LHCA5, Photosystem I chlorophyll a/b-binding protein 5, chloroplastic, Arabidopsis thaliana [Q9C639]

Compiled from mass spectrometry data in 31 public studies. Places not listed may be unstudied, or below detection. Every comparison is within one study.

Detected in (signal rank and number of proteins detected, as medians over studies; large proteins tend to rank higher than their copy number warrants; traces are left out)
- rosette | rank 1300 of 3800 (3 studies, 920 to 2200)
- leaf | rank 1000 of 2100 (5 studies, 490 to 1200)
- leaf epidermis (Arabidopsis thaliana with Fusarium graminearum) | rank 1400 of 3600 (1 study)
- shoot | rank 1500 of 4100 (4 studies, 1300 to 1800)
- whole plant | rank 1700 of 4600 (3 studies, 1500 to 2600)
- seedling | rank 2100 of 4900 (8 studies, middle half 1600 to 3600)
- leaf epidermis | rank 2300 of 3700 (1 study)

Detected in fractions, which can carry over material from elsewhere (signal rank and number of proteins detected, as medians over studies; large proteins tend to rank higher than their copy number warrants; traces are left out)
- shoot, thylakoids | rank 160 of 2600 (1 study)
- leaf, thylakoid membranes | rank 300 of 1100 (3 studies, 240 to 360)
- leaf, chloroplasts | rank 380 of 1400 (1 study)
- chloroplasts | rank 720 of 3700 (1 study)

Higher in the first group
- 24 h white light vs 0 h (etiolated) — whole seedlings of Arabidopsis thaliana Col-0 grown 3 days in the dark — 2.3× (n=3)
- 48 h white light vs 0 h (etiolated) — whole seedlings of Arabidopsis thaliana Col-0 grown 3 days in the dark — 3.8× (n=3)
- 72 h white light vs 0 h (etiolated) — whole seedlings of Arabidopsis thaliana Col-0 grown 3 days in the dark — 4.3× (n=3)
- 96 h white light vs 0 h (etiolated) — whole seedlings of Arabidopsis thaliana Col-0 grown 3 days in the dark — 4.8× (n=3)

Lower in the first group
- pNHP1 line vs wild type — leaves of 28-day-old Arabidopsis thaliana plants — 2.1× (n=3)
- pNHP2 line vs wild type — leaves of 28-day-old Arabidopsis thaliana plants — 1.9× (n=3)
- proUBQ10::sfGFP-MfnG (OMY-producing) vs wild type — shoots of 14-day-old Arabidopsis thaliana seedlings grown on MS Gelzan plates — 2.9× (n=3)

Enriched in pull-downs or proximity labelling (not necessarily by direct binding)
- YFP-PAD4 pull-down vs YFP alone — GFP-trap pull-downs from rosette leaves of Arabidopsis thaliana 6 h after Pf0-1 avrRps4 infiltration — quantified only in PAD4 WT (n=4)
- SAG101-YFP pull-down vs YFP alone — GFP-trap pull-downs from rosette leaves of Arabidopsis thaliana 6 h after Pf0-1 avrRps4 infiltration — quantified only in SAG101 WT (n=4)